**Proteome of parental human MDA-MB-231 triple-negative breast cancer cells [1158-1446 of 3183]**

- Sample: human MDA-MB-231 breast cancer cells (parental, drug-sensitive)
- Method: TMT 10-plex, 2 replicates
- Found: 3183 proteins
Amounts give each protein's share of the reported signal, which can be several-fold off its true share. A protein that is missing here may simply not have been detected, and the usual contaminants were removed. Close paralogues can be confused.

rank	symbol	accession	protein_name	amount (ppm)
1158	MT2A	P02795	Metallothionein-2	210
1159	GSDMD	P57764	Gasdermin-D	210
1160	PABPC4	Q13310	Polyadenylate-binding protein 4	210
1161	SEC63	Q9UGP8	Translocation protein SEC63 homolog	210
1162	UBXN4	Q92575	UBX domain-containing protein 4	210
1163	GRB2	P62993	Growth factor receptor-bound protein 2	210
1164	SURF6	O75683	Surfeit locus protein 6	210
1165	LAMC1	P11047	Laminin subunit gamma-1	210
1166	PLOD3	O60568	Multifunctional procollagen lysine hydroxylase and glycosyltransferase LH3	210
1167	STX5	Q13190	Syntaxin-5	210
1168	EGFR	P00533	Epidermal growth factor receptor	200
1169	GPRC5A	Q8NFJ5	Retinoic acid-induced protein 3	200
1170	BAIAP2L1	Q9UHR4	BAR/IMD domain-containing adapter protein 2-like 1	200
1171	GNA13	Q14344	Guanine nucleotide-binding protein subunit alpha-13	200
1172	ETHE1	O95571	Persulfide dioxygenase ETHE1, mitochondrial	200
1173	TGFB1I1	O43294	Transforming growth factor beta-1-induced transcript 1 protein	200
1174	CNN2	Q99439	Calponin-2	200
1175	HACD2	Q6Y1H2	Very-long-chain (3R)-3-hydroxyacyl-CoA dehydratase 2	200
1176	GTF2E1	P29083	General transcription factor IIE subunit 1	200
1177	SKIC8	Q9GZS3	Superkiller complex protein 8	200
1178	ESF1	Q9H501	ESF1 homolog	200
1179	C2CD3	Q4AC94	C2 domain-containing protein 3	200
1180	NOL11	Q9H8H0	Nucleolar protein 11	200
1181	GPR107	Q5VW38	Protein GPR107	200
1182	TMEM214	Q6NUQ4	Transmembrane protein 214	200
1183	VDAC1	P21796	Non-selective voltage-gated ion channel VDAC1	200
1184	SLC3A2	P08195	Amino acid transporter heavy chain SLC3A2	200
1185	SYNE2	Q8WXH0	Nesprin-2	200
1186	YKT6	O15498	Synaptobrevin homolog YKT6	200
1187	ARHGAP5	Q13017	Rho GTPase-activating protein 5	200
1188	MDH1	P40925	Malate dehydrogenase, cytoplasmic	200
1189	WDR48	Q8TAF3	WD repeat-containing protein 48	200
1190	TPX2	Q9ULW0	Targeting protein for Xklp2	200
1191	PARP4	Q9UKK3	Protein mono-ADP-ribosyltransferase PARP4	200
1192	GALNT3	Q14435	Polypeptide N-acetylgalactosaminyltransferase 3	200
1193	HSD17B10	Q99714	3-hydroxyacyl-CoA dehydrogenase type-2	200
1194	EFHD2	Q96C19	EF-hand domain-containing protein D2	200
1195	EXOC1	Q9NV70	Exocyst complex component 1	200
1196	EIF2S2	P20042	Eukaryotic translation initiation factor 2 subunit 2	200
1197	OSBPL3	Q9H4L5	Oxysterol-binding protein-related protein 3	200
1198	HSPA14	Q0VDF9	Heat shock 70 kDa protein 14	200
1199	SRRM1	Q8IYB3	Serine/arginine repetitive matrix protein 1	200
1200	ARF4	P18085	ADP-ribosylation factor 4	200
1201	TMED9	Q9BVK6	Transmembrane emp24 domain-containing protein 9	200
1202	RFC3	P40938	Replication factor C subunit 3	200
1203	SDC4	P31431	Syndecan-4	200
1204	RBM28	Q9NW13	RNA-binding protein 28	200
1205	NUP133	Q8WUM0	Nuclear pore complex protein Nup133	200
1206	PLXNB2	O15031	Plexin-B2	190
1207	ELOA	Q14241	Elongin-A	190
1208	KIAA1671	Q9BY89	Uncharacterized protein KIAA1671	190
1209	AGR2	O95994	Anterior gradient protein 2 homolog	190
1210	AIMP2	Q13155	Aminoacyl tRNA synthase complex-interacting multifunctional protein 2	190
1211	AP2S1	P53680	AP-2 complex subunit sigma	190
1212	NIT2	Q9NQR4	Omega-amidase NIT2	190
1213	SMARCA4	P51532	SWI/SNF-related matrix-associated actin-dependent regulator of chromatin subfamily A member 4	190
1214	PCBP2	Q15366	Poly(rC)-binding protein 2	190
1215	ADSS2	P30520	Adenylosuccinate synthetase isozyme 2	190
1216	CKAP2	Q8WWK9	Cytoskeleton-associated protein 2	190
1217	IFIT5	Q13325	Interferon-induced protein with tetratricopeptide repeats 5	190
1218	SAMM50	Q9Y512	Sorting and assembly machinery component 50 homolog	190
1219	SMARCA5	O60264	SWI/SNF-related matrix-associated actin-dependent regulator of chromatin subfamily A member 5	190
1220	WAPL	Q7Z5K2	Wings apart-like protein homolog	190
1221	NUP214	P35658	Nuclear pore complex protein Nup214	190
1222	ACO1	P21399	Cytoplasmic aconitate hydratase	190
1223	ZW10	O43264	Centromere/kinetochore protein zw10 homolog	190
1224	LAMB3	Q13751	Laminin subunit beta-3	190
1225	PKP2	Q99959	Plakophilin-2	190
1226	NIBAN1	Q9BZQ8	Protein Niban 1	190
1227	HCFC2	Q9Y5Z7	Host cell factor 2	190
1228	UBAP2	Q5T6F2	Ubiquitin-associated protein 2	190
1229	LAMA5	O15230	Laminin subunit alpha-5	190
1230	YRDC	Q86U90	Threonylcarbamoyl-AMP synthase	190
1231	SYNRG	Q9UMZ2	Synergin gamma	190
1232	CCN2	P29279	CCN family member 2	190
1233	DPH3	Q96FX2	Diphthamide biosynthesis protein 3	190
1234	SMARCE1	Q969G3	SWI/SNF-related matrix-associated actin-dependent regulator of chromatin subfamily E member 1	190
1235	HSP90AA4P	Q58FG1	Putative heat shock protein HSP 90-alpha A4	190
1236	RPL30	P62888	Large ribosomal subunit protein eL30	190
1237	NISCH	Q9Y2I1	Nischarin	190
1238	YIPF3	Q9GZM5	Protein YIPF3	190
1239	MEPCE	Q7L2J0	7SK snRNA methylphosphate capping enzyme	190
1240	LCP1	P13796	Plastin-2	190
1241	IMMT	Q16891	MICOS complex subunit MIC60	190
1242	TK2	O00142	Thymidine kinase 2, mitochondrial	190
1243	SEC11A	P67812	Signal peptidase complex catalytic subunit SEC11A	190
1244	HMGCS1	Q01581	Hydroxymethylglutaryl-CoA synthase, cytoplasmic	190
1245	ARFGEF2	Q9Y6D5	Brefeldin A-inhibited guanine nucleotide-exchange protein 2	190
1246	NADK2	Q4G0N4	NAD kinase 2, mitochondrial	190
1247	RBM10	P98175	RNA-binding protein 10	190
1248	SART3	Q15020	Spliceosome associated factor 3, U4/U6 recycling protein	190
1249	SH3GL1	Q99961	Endophilin-A2	190
1250	GPD2	P43304	Glycerol-3-phosphate dehydrogenase, mitochondrial	190
1251	WDR62	O43379	WD repeat-containing protein 62	190
1252	MYD88	Q99836	Myeloid differentiation primary response protein MyD88	190
1253	AP2A2	O94973	AP-2 complex subunit alpha-2	190
1254	EXOG	Q9Y2C4	Nuclease EXOG, mitochondrial	190
1255	TOP2A	P11388	DNA topoisomerase 2-alpha	190
1256	HMGN5	P82970	High mobility group nucleosome-binding domain-containing protein 5	190
1257	TMED2	Q15363	Transmembrane emp24 domain-containing protein 2	190
1258	EIF6	P56537	Eukaryotic translation initiation factor 6	190
1259	PSMC4	P43686	26S proteasome regulatory subunit 6B	190
1260	CCDC91	Q7Z6B0	Coiled-coil domain-containing protein 91	190
1261	PRDX5	P30044	Peroxiredoxin-5, mitochondrial	190
1262	OXA1L	Q15070	Mitochondrial inner membrane protein OXA1L	180
1263	CYP51A1	Q16850	Lanosterol 14-alpha demethylase	180
1264	RSBN1L	Q6PCB5	Lysine-specific demethylase RSBN1L	180
1265	TLN2	Q9Y4G6	Talin-2	180
1266	IRF2BP2	Q7Z5L9	Interferon regulatory factor 2-binding protein 2	180
1267	CTNNB1	P35222	Catenin beta-1	180
1268	STT3A	P46977	Dolichyl-diphosphooligosaccharide--protein glycosyltransferase subunit STT3A	180
1269	AP2A1	O95782	AP-2 complex subunit alpha-1	180
1270	MED17	Q9NVC6	Mediator of RNA polymerase II transcription subunit 17	180
1271	SAFB2	Q14151	Scaffold attachment factor B2	180
1272	EFNB2	P52799	Ephrin-B2	180
1273	TRAPPC3	O43617	Trafficking protein particle complex subunit 3	180
1274	MCCC2	Q9HCC0	Methylcrotonoyl-CoA carboxylase beta chain, mitochondrial	180
1275	ABCF1	Q8NE71	ATP-binding cassette sub-family F member 1	180
1276	UBA6	A0AVT1	Ubiquitin-like modifier-activating enzyme 6	180
1277	AKAP8L	Q9ULX6	A-kinase anchor protein 8-like	180
1278	ANP32E	Q9BTT0	Acidic leucine-rich nuclear phosphoprotein 32 family member E	180
1279	MICAL3	Q7RTP6	[F-actin]-monooxygenase MICAL3	180
1280	GOLGB1	Q14789	Golgin subfamily B member 1	180
1281	RCC2	Q9P258	Protein RCC2	180
1282	MADD	Q8WXG6	MAP kinase-activating death domain protein	180
1283	HEBP2	Q9Y5Z4	Heme-binding protein 2	180
1284	NSFL1C	Q9UNZ2	NSFL1 cofactor p47	180
1285	LEMD2	Q8NC56	LEM domain-containing protein 2	180
1286	GINS2	Q9Y248	DNA replication complex GINS protein PSF2	180
1287	USP24	Q9UPU5	Ubiquitin carboxyl-terminal hydrolase 24	180
1288	RAB11FIP1	Q6WKZ4	Rab11 family-interacting protein 1	180
1289	PLRG1	O43660	Pleiotropic regulator 1	180
1290	SERPINB6	P35237	Serpin B6	180
1291	PSMC1	P62191	26S proteasome regulatory subunit 4	180
1292	POLD1	P28340	DNA polymerase delta catalytic subunit	180
1293	BSDC1	Q9NW68	BSD domain-containing protein 1	180
1294	COG1	Q8WTW3	Conserved oligomeric Golgi complex subunit 1	180
1295	ELOVL5	Q9NYP7	Very long chain fatty acid elongase 5	180
1296	CENPQ	Q7L2Z9	Centromere protein Q	180
1297	ADAR	P55265	Double-stranded RNA-specific adenosine deaminase	180
1298	ITSN2	Q9NZM3	Intersectin-2	180
1299	CETN3	O15182	Centrin-3	180
1300	IQGAP3	Q86VI3	Ras GTPase-activating-like protein IQGAP3	180
1301	CIAO1	O76071	Probable cytosolic iron-sulfur protein assembly protein CIAO1	180
1302	TRMT1L	Q7Z2T5	tRNA (guanine(27)-N(2))-dimethyltransferase	180
1303	RPS6KA4	O75676	Ribosomal protein S6 kinase alpha-4	180
1304	ABCD3	P28288	ATP-binding cassette sub-family D member 3	170
1305	NXF1	Q9UBU9	Nuclear RNA export factor 1	170
1306	PPWD1	Q96BP3	Peptidylprolyl isomerase domain and WD repeat-containing protein 1	170
1307	PRC1	O43663	Protein regulator of cytokinesis 1	170
1308	FAT1	Q14517	Protocadherin Fat 1	170
1309	CPNE3	O75131	Copine-3	170
1310	SLC29A1	Q99808	Equilibrative nucleoside transporter 1	170
1311	EDC3	Q96F86	Enhancer of mRNA-decapping protein 3	170
1312	GFUS	Q13630	GDP-L-fucose synthase	170
1313	RPP25	Q9BUL9	Ribonuclease P protein subunit p25	170
1314	NUTF2	P61970	Nuclear transport factor 2	170
1315	EMC8	O43402	ER membrane protein complex subunit 8	170
1316	SEPTIN9	Q9UHD8	Septin-9	170
1317	IMPA1	P29218	Inositol monophosphatase 1	170
1318	ANAPC7	Q9UJX3	Anaphase-promoting complex subunit 7	170
1319	LONP1	P36776	Lon protease homolog, mitochondrial	170
1320	XIAP	P98170	E3 ubiquitin-protein ligase XIAP	170
1321	SGF29	Q96ES7	SAGA-associated factor 29	170
1322	VTI1A	Q96AJ9	Vesicle transport through interaction with t-SNAREs homolog 1A	170
1323	GBF1	Q92538	Golgi-specific brefeldin A-resistance guanine nucleotide exchange factor 1	170
1324	RCN2	Q14257	Reticulocalbin-2	170
1325	HNRNPA1	P09651	Heterogeneous nuclear ribonucleoprotein A1	170
1326	GINS4	Q9BRT9	DNA replication complex GINS protein SLD5	170
1327	APRT	P07741	Adenine phosphoribosyltransferase	170
1328	UTP20	O75691	Small subunit processome component 20 homolog	170
1329	MBOAT7	Q96N66	Membrane-bound acylglycerophosphatidylinositol O-acyltransferase MBOAT7	170
1330	NXT2	Q9NPJ8	NTF2-related export protein 2	170
1331	ZMYM3	Q14202	Zinc finger MYM-type protein 3	170
1332	MCM6	Q14566	DNA replication licensing factor MCM6	170
1333	MPHOSPH10	O00566	U3 small nucleolar ribonucleoprotein protein MPP10	170
1334	FN3KRP	Q9HA64	Ketosamine-3-kinase	170
1335	EMC6	Q9BV81	ER membrane protein complex subunit 6	170
1336	CLPX	O76031	ATP-dependent clpX-like chaperone, mitochondrial	170
1337	OCRL	Q01968	Inositol polyphosphate 5-phosphatase OCRL	170
1338	KIF2A	O00139	Kinesin-like protein KIF2A	170
1339	DCUN1D1	Q96GG9	DCN1-like protein 1	170
1340	HDGFL2	Q7Z4V5	Hepatoma-derived growth factor-related protein 2	170
1341	SGPL1	O95470	Sphingosine-1-phosphate lyase 1	170
1342	AK1	P00568	Adenylate kinase isoenzyme 1	170
1343	TPM1	P09493	Tropomyosin alpha-1 chain	170
1344	RIGI	O95786	Antiviral innate immune response receptor RIG-I	170
1345	NDRG1	Q92597	Protein NDRG1	170
1346	SYNGR2	O43760	Synaptogyrin-2	170
1347	METAP1	P53582	Methionine aminopeptidase 1	170
1348	DPYSL2	Q16555	Dihydropyrimidinase-related protein 2	170
1349	PSMB3	P49720	Proteasome subunit beta type-3	170
1350	NIF3L1	Q9GZT8	NIF3-like protein 1	170
1351	CD82	P27701	CD82 antigen	170
1352	UTP4	Q969X6	U3 small nucleolar RNA-associated protein 4 homolog	170
1353	SNRPD3	P62318	Small nuclear ribonucleoprotein Sm D3	170
1354	TMSB4X	P62328	Thymosin beta-4	170
1355	LRRC47	Q8N1G4	Leucine-rich repeat-containing protein 47	170
1356	NGDN	Q8NEJ9	Neuroguidin	170
1357	POLR1B	Q9H9Y6	DNA-directed RNA polymerase I subunit RPA2	170
1358	NIT1	Q86X76	Deaminated glutathione amidase	170
1359	COL6A1	P12109	Collagen alpha-1(VI) chain	170
1360	PMPCB	O75439	Mitochondrial-processing peptidase subunit beta	170
1361	BCAS2	O75934	Pre-mRNA-splicing factor SPF27	160
1362	METTL3	Q86U44	N(6)-adenosine-methyltransferase catalytic subunit METTL3	160
1363	STX12	Q86Y82	Syntaxin-12	160
1364	MARCKSL1	P49006	MARCKS-related protein	160
1365	RPS5	P46782	Small ribosomal subunit protein uS7	160
1366	XPO7	Q9UIA9	Exportin-7	160
1367	DNAJC8	O75937	DnaJ homolog subfamily C member 8	160
1368	DDX6	P26196	Probable ATP-dependent RNA helicase DDX6	160
1369	PLOD2	O00469	Procollagen-lysine,2-oxoglutarate 5-dioxygenase 2	160
1370	HNRNPH3	P31942	Heterogeneous nuclear ribonucleoprotein H3	160
1371	ENDOD1	O94919	Endonuclease domain-containing 1 protein	160
1372	SUCLG1	P53597	Succinate--CoA ligase [ADP/GDP-forming] subunit alpha, mitochondrial	160
1373	ZMYND8	Q9ULU4	MYND-type zinc finger-containing chromatin reader ZMYND8	160
1374	PEX14	O75381	Peroxisomal membrane protein PEX14	160
1375	CYRIB	Q9NUQ9	CYFIP-related Rac1 interactor B	160
1376	FOXK1	P85037	Forkhead box protein K1	160
1377	HEATR3	Q7Z4Q2	HEAT repeat-containing protein 3	160
1378	ELL	P55199	RNA polymerase II elongation factor ELL	160
1379	TRIM47	Q96LD4	E3 ubiquitin-protein ligase TRIM47	160
1380	GNPDA1	P46926	Glucosamine-6-phosphate deaminase 1	160
1381	AFAP1L2	Q8N4X5	Actin filament-associated protein 1-like 2	160
1382	DOCK5	Q9H7D0	Dedicator of cytokinesis protein 5	160
1383	DCTN2	Q13561	Dynactin subunit 2	160
1384	LTBR	P36941	Tumor necrosis factor receptor superfamily member 3	160
1385	RIOK1	Q9BRS2	Serine/threonine-protein kinase RIO1	160
1386	TEX30	Q5JUR7	Testis-expressed protein 30	160
1387	UPP1	Q16831	Uridine phosphorylase 1	160
1388	MRC2	Q9UBG0	C-type mannose receptor 2	160
1389	PUF60	Q9UHX1	Poly(U)-binding-splicing factor PUF60	160
1390	NT5E	P21589	5'-nucleotidase	160
1391	PRMT3	O60678	Protein arginine N-methyltransferase 3	160
1392	MAP3K20	Q9NYL2	Mitogen-activated protein kinase kinase kinase 20	160
1393	GBE1	Q04446	1,4-alpha-glucan-branching enzyme	160
1394	PCYT2	Q99447	Ethanolamine-phosphate cytidylyltransferase	160
1395	MRPS22	P82650	Small ribosomal subunit protein mS22	160
1396	CDH11	P55287	Cadherin-11	160
1397	GPX4	P36969	Phospholipid hydroperoxide glutathione peroxidase GPX4	160
1398	DDX19A	Q9NUU7	ATP-dependent RNA helicase DDX19A	160
1399	HNRNPC	P07910	Heterogeneous nuclear ribonucleoproteins C1/C2	160
1400	CIRBP	Q14011	Cold-inducible RNA-binding protein	160
1401	FAM162A	Q96A26	Protein FAM162A	160
1402	MCTS1	Q9ULC4	Malignant T-cell-amplified sequence 1	160
1403	DNAJC21	Q5F1R6	DnaJ homolog subfamily C member 21	160
1404	ARHGAP21	Q5T5U3	Rho GTPase-activating protein 21	160
1405	PDHA1	P08559	Pyruvate dehydrogenase E1 component subunit alpha, somatic form, mitochondrial	160
1406	VCPIP1	Q96JH7	Deubiquitinating protein VCPIP1	160
1407	RRAGA	Q7L523	Ras-related GTP-binding protein A	160
1408	SNRPGP15	A8MWD9	Putative small nuclear ribonucleoprotein G-like protein 15	160
1409	CEP97	Q8IW35	Centrosomal protein of 97 kDa	160
1410	LGMN	Q99538	Legumain	160
1411	SART1	O43290	U4/U6.U5 tri-snRNP-associated protein 1	160
1412	PUS1	Q9Y606	Pseudouridylate synthase 1 homolog	160
1413	DCK	P27707	Deoxycytidine kinase	160
1414	RPS16	P62249	Small ribosomal subunit protein uS9	160
1415	NLN	Q9BYT8	Neurolysin, mitochondrial	150
1416	HIF1AN	Q9NWT6	Hypoxia-inducible factor 1-alpha inhibitor	150
1417	PHB2	Q99623	Prohibitin-2	150
1418	SMAD4	Q13485	Mothers against decapentaplegic homolog 4	150
1419	FXR1	P51114	RNA-binding protein FXR1	150
1420	SARS1	P49591	Serine--tRNA ligase, cytoplasmic	150
1421	DECR1	Q16698	2,4-dienoyl-CoA reductase [(3E)-enoyl-CoA-producing], mitochondrial	150
1422	ADAM10	O14672	Disintegrin and metalloproteinase domain-containing protein 10	150
1423	PSMD8	P48556	26S proteasome non-ATPase regulatory subunit 8	150
1424	SASS6	Q6UVJ0	Spindle assembly abnormal protein 6 homolog	150
1425	POLD3	Q15054	DNA polymerase delta subunit 3	150
1426	MGME1	Q9BQP7	Mitochondrial genome maintenance exonuclease 1	150
1427	GFPT2	O94808	Glutamine--fructose-6-phosphate aminotransferase [isomerizing] 2	150
1428	SEC61B	P60468	Protein transport protein Sec61 subunit beta	150
1429	SARNP	P82979	SAP domain-containing ribonucleoprotein	150
1430	TRIM16	O95361	Tripartite motif-containing protein 16	150
1431	ME1	P48163	NADP-dependent malic enzyme	150
1432	TRAF1	Q13077	TNF receptor-associated factor 1	150
1433	RRP1B	Q14684	Ribosomal RNA processing protein 1 homolog B	150
1434	AKAP8	O43823	A-kinase anchor protein 8	150
1435	AGFG1	P52594	Arf-GAP domain and FG repeat-containing protein 1	150
1436	SRSF9	Q13242	Serine/arginine-rich splicing factor 9	150
1437	KTI12	Q96EK9	Protein KTI12 homolog	150
1438	DUS3L	Q96G46	tRNA-dihydrouridine(47) synthase [NAD(P)(+)]-like	150
1439	GSPT2	Q8IYD1	Eukaryotic peptide chain release factor GTP-binding subunit ERF3B	150
1440	NOP58	Q9Y2X3	Nucleolar protein 58	150
1441	PKP3	Q9Y446	Plakophilin-3	150
1442	UPF3B	Q9BZI7	Regulator of nonsense transcripts 3B	150
1443	STX3	Q13277	Syntaxin-3	150
1444	TASOR	Q9UK61	Protein TASOR	150
1445	ERCC2	P18074	General transcription and DNA repair factor IIH helicase subunit XPD	150
1446	ASL	P04424	Argininosuccinate lyase	150